Glycylleucine

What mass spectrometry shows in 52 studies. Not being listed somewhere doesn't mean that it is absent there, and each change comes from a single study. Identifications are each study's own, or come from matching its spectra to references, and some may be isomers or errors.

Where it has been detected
- blood serum (Mus musculus) — 4 studies
- feces (Homo sapiens) — 3 studies
- cecal contents (Mus musculus) — 3 studies
- skeletal muscle (Bos taurus) — 2 studies
- blood plasma (Homo sapiens) — 2 studies
- saliva (Homo sapiens) — 2 studies
- lung (Mus musculus) — 2 studies
- feces (Mus musculus) — 2 studies
- liver (Mus musculus) — 2 studies
- heart (Mus musculus) — 2 studies
- colon contents (Mus musculus) — 2 studies
- right ventricle (Rattus norvegicus) — 2 studies
- whole animal (Aphaenogaster picea) — 1 study
- blood serum (Canis lupus familiaris) — 1 study
- MDCK cells (Canis lupus familiaris) — 1 study
- edible part (Capsicum annuum) — 1 study
- larva (Danio rerio) — 1 study
- scalp (Homo sapiens) — 1 study
- HT-29 cells (Homo sapiens) — 1 study
- blood serum (Homo sapiens) — 1 study
- liver (Homo sapiens) — 1 study
- fibroblasts (Homo sapiens) — 1 study
- fallopian tube epithelial cells (Homo sapiens) — 1 study
- ovarian cancer cells (Homo sapiens) — 1 study
- red blood cells (Homo sapiens) — 1 study
- brain (Mus musculus) — 1 study
- hindbrain (Mus musculus) — 1 study
- cecal contents (Mus musculus with Clostridioides difficile) — 1 study
- cecum (Mus musculus with Escherichia coli) — 1 study
- cecum (Mus musculus) — 1 study
- tumor-infiltrating neutrophils (Mus musculus) — 1 study
- spleen B cells (Mus musculus) — 1 study
- cultured kidney cells (Mus musculus) — 1 study
- colon mucosa (Mus musculus) — 1 study
- cortex (Mus musculus) — 1 study
- hippocampus (Mus musculus) — 1 study
- stomach contents (Mus musculus) — 1 study
- proximal small intestine contents (Mus musculus) — 1 study
- mid small intestine contents (Mus musculus) — 1 study
- distal small intestine contents (Mus musculus) — 1 study
- kidney (Mus musculus) — 1 study
- spleen (Mus musculus) — 1 study
- white adipose tissue (Mus musculus) — 1 study
- feces (Mus musculus with Limosilactobacillus reuteri) — 1 study
- CD8+ T cells (Mus musculus) — 1 study
- colon (Mus musculus) — 1 study
- edible part (Ocimum basilicum) — 1 study
- rumen fluid (Ovis aries) — 1 study
- gill (Palaemon serratus) — 1 study
- gonad (Palaemon serratus) — 1 study
- hepatopancreas (Palaemon serratus) — 1 study
- nervous gland (Palaemon serratus) — 1 study
- fruit (Phoenix dactylifera) — 1 study
- edible part (Solanum lycopersicum) — 1 study
- flag leaf (Triticum aestivum) — 1 study
- stromatolite mat (microbial community) — 1 study
- dental plaque (microbial community with Homo sapiens) — 1 study
- feces (microbial community with Homo sapiens) — 1 study

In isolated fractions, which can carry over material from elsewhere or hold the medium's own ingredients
- cultured cells, ethyl acetate extract of culture broth (Escherichia coli) — 1 study

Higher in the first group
- antibiotic cocktail vs normal drinking water, both exposed to air — serum of adult male C57BL/6J mice — 1.8-fold (n=7)
- week 2 vs week 1 after diagnosis — stool of people with primary Clostridioides difficile infection — 2.2-fold (n=46)
- week 4 vs week 1 after diagnosis — stool of people with primary Clostridioides difficile infection — 3.6-fold (n=36)
- male vs female gonads — gonads of adult male Palaemon serratus prawns vs gonads of adult female Palaemon serratus prawns — 3.1-fold (n=10)

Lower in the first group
- amoxicillin vs vehicle — luminal contents of the cecum of C57BL/6 mice — 6.3-fold (n=6)
- amoxicillin vs vehicle — luminal contents of the colon of C57BL/6 mice — 2.7-fold (n=5)
- sleep deprivation with recovery sleep vs baseline — cortex of mice — 2.9-fold (n=4)
- amoxicillin vs vehicle — luminal contents of the distal small intestine of C57BL/6 mice — 3.8-fold (n=6)